SPAG7, Sperm-associated antigen 7, Cavia porcellus [H0V6U7]

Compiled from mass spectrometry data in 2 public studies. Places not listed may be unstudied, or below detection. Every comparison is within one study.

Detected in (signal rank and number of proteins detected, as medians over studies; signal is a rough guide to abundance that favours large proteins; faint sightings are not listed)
* retina — #1900 of 6600 (1 study)
* choroid — #2700 of 6700 (1 study)
* sclera — #3800 of 6100 (1 study)

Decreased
* left ventricle free wall of guinea pig hearts; aortic constriction plus isoproterenol heart failure vs sham control: 1.7x (n=4)